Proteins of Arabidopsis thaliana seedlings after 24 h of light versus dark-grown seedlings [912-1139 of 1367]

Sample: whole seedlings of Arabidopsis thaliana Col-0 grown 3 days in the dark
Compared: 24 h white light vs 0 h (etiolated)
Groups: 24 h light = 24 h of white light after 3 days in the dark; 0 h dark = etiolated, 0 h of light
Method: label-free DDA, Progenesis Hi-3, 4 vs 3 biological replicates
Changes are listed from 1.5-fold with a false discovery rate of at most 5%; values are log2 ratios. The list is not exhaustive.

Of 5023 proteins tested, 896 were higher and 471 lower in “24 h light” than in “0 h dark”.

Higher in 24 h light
gene	protein	log2_ratio	replicates_agreeing
RPL18	Large ribosomal subunit protein uL18c	+1.3	4/4
RPS13	Small ribosomal subunit protein uS13c	+1.3	4/4
At4g24175	Uncharacterized protein	+1.3	4/4
UGT74D1	UDP-glycosyltransferase 74D1	+1.3	4/4
EX2	Protein EXECUTER 2, chloroplastic	+1.3	4/4
MFP1	MAR-binding filament-like protein 1	+1.3	4/4
At1g52510	(thale cress) hypothetical protein	+1.3	4/4
At2g37660	Uncharacterized protein At2g37660, chloroplastic	+1.3	4/4
AT4G39960.1		+1.3	4/4
AT5G03880.1		+1.3	4/4
TL20.3	Thylakoid lumenal protein TL20.3, chloroplastic	+1.3	4/4
At5g45170	Haloacid dehalogenase-like hydrolase (HAD) superfamily protein	+1.3	4/4
FLU	Protein FLUORESCENT IN BLUE LIGHT, chloroplastic	+1.3	4/4
RIBA2	Monofunctional riboflavin biosynthesis protein RIBA 2, chloroplastic	+1.3	4/4
At4g16180	Uncharacterized protein	+1.3	4/4
VTE3	2-methyl-6-phytyl-1,4-hydroquinone methyltransferase, chloroplastic	+1.3	4/4
RHON1	Rho-N domain-containing protein 1, chloroplastic	+1.3	4/4
atpF	ATP synthase subunit b, chloroplastic	+1.3	4/4
APX6	Putative L-ascorbate peroxidase 6	+1.3	4/4
GGPPS1/At3g14510/At3g32040	Heterodimeric geranylgeranyl pyrophosphate synthase large subunit 1, chloroplastic	+1.3	4/4
SS4	Probable starch synthase 4, chloroplastic/amyloplastic	+1.3	4/4
RPL6	Large ribosomal subunit protein uL6c	+1.3	4/4
PPD2	PsbP domain-containing protein 2, chloroplastic	+1.3	4/4
At3g08740	Elongation factor P (EF-P) family protein	+1.3	4/4
ORRM6	Organelle RRM domain-containing protein 6, chloroplastic	+1.2	4/4
OVA7	Serine--tRNA ligase, chloroplastic/mitochondrial	+1.2	4/4
At1g68300	(thale cress) hypothetical protein	+1.2	4/4
RPS17	Small ribosomal subunit protein uS17c	+1.2	4/4
NADK2	NAD kinase 2, chloroplastic	+1.2	4/4
PRFB1	Peptide chain release factor PrfB1, chloroplastic	+1.2	4/4
At1g28570	GDSL esterase/lipase At1g28570	+1.2	4/4
At5g24490	30S ribosomal protein	+1.2	4/4
At4g33760	Aspartate--tRNA ligase, chloroplastic/mitochondrial	+1.2	4/4
CCD1	Carotenoid 9,10(9',10')-cleavage dioxygenase 1	+1.2	4/4
CYP28	Peptidyl-prolyl cis-trans isomerase CYP28, chloroplastic	+1.2	4/4
At1g54780	UPF0603 protein At1g54780, chloroplastic	+1.2	4/4
GWD1/GWD2	Alpha-glucan water dikinase 1, chloroplastic	+1.2	4/4
STR4	Rhodanese-like domain-containing protein 4, chloroplastic	+1.2	4/4
At5g57040	VOC domain-containing protein	+1.2	4/4
SECE1	Preprotein translocase subunit SECE1	+1.2	4/4
F6'H2/F6'H1	Feruloyl CoA ortho-hydroxylase 2	+1.2	4/4
PDX2	Probable pyridoxal 5'-phosphate synthase subunit PDX2	+1.2	4/4
UROS	Uroporphyrinogen-III synthase, chloroplastic	+1.2	4/4
At4g34730	Probable ribosome-binding factor A, chloroplastic	+1.2	4/4
CLPR3	ATP-dependent Clp protease proteolytic subunit-related protein 3, chloroplastic	+1.2	4/4
UGT76C2	UDP-glycosyltransferase 76C2	+1.2	4/4
PTAC5	Protein disulfide isomerase pTAC5, chloroplastic	+1.2	4/4
At5g05200	Uncharacterized aarF domain-containing protein kinase At5g05200, chloroplastic	+1.2	4/4
At5g27560	DUF1995 domain protein, putative (DUF1995)	+1.2	4/4
At3g59780	Rhodanese/Cell cycle control phosphatase superfamily protein	+1.2	4/4
AT1G19740.1		+1.2	4/4
CP33	RNA-binding protein CP33, chloroplastic	+1.2	4/4
ISPH	4-hydroxy-3-methylbut-2-enyl diphosphate reductase, chloroplastic	+1.2	4/4
PFP-BETA2	Pyrophosphate--fructose 6-phosphate 1-phosphotransferase subunit beta 2	+1.2	4/4
ADG2	Glucose-1-phosphate adenylyltransferase large subunit 1, chloroplastic	+1.2	4/4
AT2G37970.1		+1.2	4/4
LPA3	Protein LPA3	+1.2	4/4
LHCA5	Photosystem I chlorophyll a/b-binding protein 5, chloroplastic	+1.2	4/4
At1g65230	Transmembrane protein, putative (DUF2358)	+1.2	4/4
SFP1	Sugar transporter ERD6-like 17	+1.2	4/4
FTSH8	ATP-dependent zinc metalloprotease FTSH 8, chloroplastic	+1.2	4/4
At2g36835	(thale cress) hypothetical protein	+1.2	4/4
KNAT4	Homeobox protein knotted-1-like 4	+1.2	4/4
PDF1B	Peptide deformylase 1B, chloroplastic/mitochondrial	+1.2	4/4
At2g20690	Riboflavin synthase	+1.2	4/4
MSI2	WD-40 repeat-containing protein MSI2	+1.2	4/4
At1g32220	Uncharacterized protein At1g32220, chloroplastic	+1.2	4/4
CLPT1	ATP-dependent Clp protease ATP-binding subunit CLPT1, chloroplastic	+1.2	4/4
At2g21960	Expressed protein	+1.2	4/4
RPL9	Large ribosomal subunit protein bL9c	+1.2	4/4
AT4G30720.1		+1.2	4/4
CLPC1	Chaperone protein ClpC1, chloroplastic	+1.2	4/4
GDCST	Aminomethyltransferase, mitochondrial	+1.2	4/4
DPE1	4-alpha-glucanotransferase DPE1, chloroplastic/amyloplastic	+1.2	4/4
GDH1	Glycine cleavage system H protein 1, mitochondrial	+1.2	4/4
At4g24270	RRM domain-containing protein	+1.2	4/4
CBSDUFCH1	Putative DUF21 domain-containing protein At3g13070, chloroplastic	+1.2	4/4
RPL1	Large ribosomal subunit protein uL1c	+1.2	4/4
At1g01080	RNA-binding (RRM/RBD/RNP motifs) family protein	+1.2	4/4
At3g44620	acid phosphatase	+1.2	4/4
UPP	Uracil phosphoribosyltransferase, chloroplastic	+1.2	4/4
SPPA	Serine protease SPPA, chloroplastic	+1.1	4/4
HP30-2	Chloroplastic import inner membrane translocase subunit HP30-2	+1.1	4/4
PUMPKIN	Uridylate kinase PUMPKIN, chloroplastic	+1.1	4/4
At5g58150	Probably inactive leucine-rich repeat receptor-like protein kinase At5g58150	+1.1	4/4
CSP41A	Chloroplast stem-loop binding protein of 41 kDa a, chloroplastic	+1.1	4/4
SHM1	Serine hydroxymethyltransferase 1, mitochondrial	+1.1	4/4
ISPG	4-hydroxy-3-methylbut-2-en-1-yl diphosphate synthase (ferredoxin), chloroplastic	+1.1	4/4
ABCI8/ABCI9	Iron-sulfur cluster assembly SufBD family protein ABCI8, chloroplastic	+1.1	4/4
BAS1	2-Cys peroxiredoxin BAS1, chloroplastic	+1.1	4/4
ASA2	Anthranilate synthase alpha subunit 2, chloroplastic	+1.1	4/4
PGRL1A	PGR5-like protein 1A, chloroplastic	+1.1	4/4
LGALDH	L-galactose dehydrogenase	+1.1	4/4
HEMC	Porphobilinogen deaminase, chloroplastic	+1.1	4/4
KIN14A	Kinesin-like protein KIN-14A	+1.1	4/4
HHT1	Omega-hydroxypalmitate O-feruloyl transferase	+1.1	4/4
CYP74A	Allene oxide synthase, chloroplastic	+1.1	4/4
FTRC	Ferredoxin-thioredoxin reductase catalytic chain, chloroplastic	+1.1	4/4
At4g23670	Bet v I/Major latex protein domain-containing protein	+1.1	4/4
PPD5	PsbP domain-containing protein 5, chloroplastic	+1.1	4/4
At1g03680	Thioredoxin M1, chloroplastic	+1.1	4/4
ATAB2	Protein TAB2 homolog, chloroplastic	+1.1	4/4
GRXS16	Bifunctional monothiol glutaredoxin-S16, chloroplastic	+1.1	4/4
ATS1	Glycerol-3-phosphate acyltransferase, chloroplastic	+1.1	4/4
FTSZ1	Cell division protein FtsZ homolog 1, chloroplastic	+1.1	4/4
At2g35410	Putative chloroplast RNA binding protein	+1.1	4/4
CRRSP38	Cysteine-rich repeat secretory protein 38	+1.1	4/4
OEP37	Outer envelope pore protein 37, chloroplastic	+1.1	4/4
At3g28460	Methyltransferase	+1.1	4/4
ALDH3I1	Aldehyde dehydrogenase family 3 member I1, chloroplastic	+1.1	4/4
At4g34920	Phosphatidylinositol-specific phospholipase C X domain-containing protein	+1.1	4/4
OVA2	Isoleucine--tRNA ligase, chloroplastic/mitochondrial	+1.1	4/4
At3g17930	DAC	+1.1	4/4
At3g46630	Uncharacterized protein	+1.1	4/4
PAP13	Probable plastid-lipid-associated protein 13, chloroplastic	+1.1	4/4
AT2G34510.1		+1.1	4/4
GSTL2	Glutathione S-transferase L2, chloroplastic	+1.1	4/4
RBP45B	Polyadenylate-binding protein RBP45B	+1.1	4/4
HISN1A	ATP phosphoribosyltransferase 1, chloroplastic	+1.1	4/4
CHI1	Chalcone--flavanone isomerase 1	+1.1	4/4
RPL12A/RPL12C	Large ribosomal subunit protein bL12cz	+1.1	4/4
AT3G63160.1		+1.1	4/4
PTAC12	Protein PLASTID TRANSCRIPTIONALLY ACTIVE 12, chloroplastic	+1.1	4/4
ISPF	2-C-methyl-D-erythritol 2,4-cyclodiphosphate synthase, chloroplastic	+1.1	4/4
At4g23680	Bet v I/Major latex protein domain-containing protein	+1.1	4/4
UBA2A	UBP1-associated protein 2A	+1.1	4/4
LON2	Lon protease homolog 2, peroxisomal	+1.1	4/4
At5g03660	Uncharacterized protein	+1.1	4/4
rpoB	DNA-directed RNA polymerase subunit beta	+1.1	4/4
RD19C	Probable cysteine protease RD19C	+1.1	4/4
TGG1/TGG2	Myrosinase 1	+1.1	4/4
SUC1	Sucrose transport protein SUC1	+1.1	4/4
At5g02890	HXXXD-type acyl-transferase family protein	+1.1	4/4
IF3-4	Translation initiation factor IF3-4, chloroplastic	+1.1	4/4
SKL1	Probable inactive shikimate kinase like 1, chloroplastic	+1.1	4/4
THY-1/THY-2	Bifunctional dihydrofolate reductase-thymidylate synthase 1	+1.1	4/4
At4g12980	Cytochrome b561 and DOMON domain-containing protein At4g12980	+1.0	4/4
FSD2	Superoxide dismutase [Fe] 2, chloroplastic	+1.0	4/4
NPF2.10	Protein NRT1/ PTR FAMILY 2.10	+1.0	4/4
CP29A	29 kDa ribonucleoprotein, chloroplastic	+1.0	4/4
NOL	Chlorophyll(ide) b reductase NOL, chloroplastic	+1.0	4/4
PTAC10	Protein PLASTID TRANSCRIPTIONALLY ACTIVE 10	+1.0	4/4
ACP4	Acyl carrier protein 4, chloroplastic	+1.0	4/4
THI1	Thiamine thiazole synthase, chloroplastic	+1.0	4/4
PNP1	Polyribonucleotide nucleotidyltransferase 1, chloroplastic	+1.0	4/4
STR10	Rhodanese-like domain-containing protein 10	+1.0	4/4
At5g06290	2-Cys peroxiredoxin BAS1-like, chloroplastic	+1.0	4/4
PU1	Pullulanase 1, chloroplastic	+1.0	4/4
At1g65030	At1g65030	+1.0	4/4
CLPB3	Chaperone protein ClpB3, chloroplastic	+1.0	4/4
CP31B	RNA-binding protein CP31B, chloroplastic	+1.0	4/4
ABCI6	ABC transporter I family member 6, chloroplastic	+1.0	4/4
RPL31	Large ribosomal subunit protein bL31c	+1.0	4/4
CLPP6	ATP-dependent Clp protease proteolytic subunit 6, chloroplastic	+1.0	4/4
DHS2	Phospho-2-dehydro-3-deoxyheptonate aldolase 2, chloroplastic	+1.0	4/4
At3g18790	(thale cress) hypothetical protein	+1.0	4/4
CPN60B3	Chaperonin 60 subunit beta 3, chloroplastic	+1.0	4/4
DRT112	Plastocyanin major isoform, chloroplastic	+1.0	4/4
GDH3	Glycine cleavage system H protein 3, mitochondrial	+1.0	4/4
GSTL3	Glutathione S-transferase L3	+1.0	4/4
PDX13	Pyridoxal 5'-phosphate synthase subunit PDX1.3	+1.0	4/4
At2g25830	Probable transcriptional regulatory protein At2g25830	+1.0	4/4
At5g48960	HAD-superfamily hydrolase, subfamily IG, 5'-nucleotidase	+1.0	4/4
At4g15630	CASP-like protein 1E1	+1.0	4/4
FKBP16-1	Peptidyl-prolyl cis-trans isomerase FKBP16-1, chloroplastic	+1.0	4/4
At1g74640	Alpha/beta-Hydrolases superfamily protein	+1.0	4/4
At4g31530	NAD(P)-binding domain-containing protein	+1.0	4/4
LIL3.1	Light-harvesting complex-like protein 3 isotype 1, chloroplastic	+1.0	4/4
PSRP5	Large ribosomal subunit protein cL37	+1.0	4/4
ABCI21	ABC transporter I family member 21	+1.0	4/4
ASN2	Asparagine synthetase [glutamine-hydrolyzing] 2	+1.0	4/4
At1g33810	Uncharacterized protein	+1.0	4/4
OVA3	Glutamate--tRNA ligase, chloroplastic/mitochondrial	+1.0	4/4
JAL22	Jacalin-related lectin 22	+1.0	4/4
PRXQ	Peroxiredoxin Q, chloroplastic	+1.0	4/4
SOX	Sulfite oxidase	+1.0	4/4
At5g16400	Thioredoxin F2, chloroplastic	+1.0	4/4
PAL3	Phenylalanine ammonia-lyase 3	+1.0	4/4
HPD	4-hydroxyphenylpyruvate dioxygenase	+1.0	4/4
ASN3	Asparagine synthetase [glutamine-hydrolyzing] 3	+1.0	4/4
PREP1	Presequence protease 1, chloroplastic/mitochondrial	+1.0	4/4
AT3G04260.1		+1.0	4/4
CLPR1	ATP-dependent Clp protease proteolytic subunit-related protein 1, chloroplastic	+1.0	4/4
AT4G39040.1		+1.0	4/4
PER42	Peroxidase 42	+1.0	4/4
CYP20-3	Peptidyl-prolyl cis-trans isomerase CYP20-3, chloroplastic	+1.0	4/4
At1g78830	EP1-like glycoprotein 2	+1.0	4/4
DAAT	D-amino-acid transaminase, chloroplastic	+1.0	4/4
At5g03370	acylphosphatase	+1.0	4/4
At1g33590	Leucine-rich repeat (LRR) family protein	+1.0	4/4
At1g71790	F-actin-capping protein subunit beta	+1.0	4/4
CP29B	RNA-binding protein CP29B, chloroplastic	+1.0	4/4
FTSH12	ATP-dependent zinc metalloprotease FTSH 12, chloroplastic	+1.0	4/4
CLPP4	ATP-dependent Clp protease proteolytic subunit 4, chloroplastic	+1.0	4/4
LPA1	Protein LOW PSII ACCUMULATION 1, chloroplastic	+1.0	4/4
WHY3	Single-stranded DNA-binding protein WHY3, chloroplastic	+1.0	4/4
At5g48220	indole-3-glycerol-phosphate synthase	+0.9	4/4
AKHSDH1	Bifunctional aspartokinase/homoserine dehydrogenase 1, chloroplastic	+0.9	4/4
At5g03700	PAN domain-containing protein At5g03700	+0.9	4/4
TL17	Thylakoid lumenal 17.4 kDa protein, chloroplastic	+0.9	4/4
TSA1	Tryptophan synthase alpha chain, chloroplastic	+0.9	4/4
PER32	Peroxidase 32	+0.9	4/4
FKBP13	Peptidyl-prolyl cis-trans isomerase FKBP13, chloroplastic	+0.9	4/4
AT3G52230.1		+0.9	4/4
NDC1	Alternative NAD(P)H-ubiquinone oxidoreductase C1, chloroplastic/mitochondrial	+0.9	4/4
At1g07700	Thioredoxin-like 4, chloroplastic	+0.9	4/4
TIM	Triosephosphate isomerase, chloroplastic	+0.9	4/4
At3g27390	Uncharacterized membrane protein At3g27390	+0.9	4/4
LIR1	Light-regulated protein 1, chloroplastic	+0.9	4/4
VIPP1	Membrane-associated protein VIPP1, chloroplastic	+0.9	4/4
GET3B	ATPase GET3B	+0.9	4/4
TOC159	Translocase of chloroplast 159, chloroplastic	+0.9	4/4

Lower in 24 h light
gene	protein	log2_ratio	replicates_agreeing
CIB22	NADH dehydrogenase [ubiquinone] 1 beta subcomplex subunit 9	-0.6	4/4
At1g04430	Probable methyltransferase PMT8	-0.6	4/4
IMPA4	Importin subunit alpha-4	-0.6	4/4
IDH5	Isocitrate dehydrogenase [NAD] catalytic subunit 5, mitochondrial	-0.6	4/4
PDX12	Pyridoxal 5'-phosphate synthase-like subunit PDX1.2	-0.6	4/4
RPN9A	26S proteasome non-ATPase regulatory subunit 13 homolog A	-0.6	4/4
PP16-2	16 kDa phloem protein 2	-0.6	4/4
At3g16850	Pectin lyase-like superfamily protein	-0.6	4/4
At5g15810	tRNA (guanine(26)-N(2))-dimethyltransferase 1	-0.6	4/4
WDL4	Protein WVD2-like 4	-0.6	4/4
At1g09390	GDSL esterase/lipase At1g09390	-0.6	4/4
At1g72410	COP1-interacting protein-like protein	-0.6	4/4
At1g44770	At1g44770	-0.6	4/4
BGLU19	Beta-glucosidase 19	-0.6	4/4
RTNLB2	Reticulon-like protein B2	-0.6	4/4
MUR1	GDP-mannose 4,6 dehydratase 2	-0.6	4/4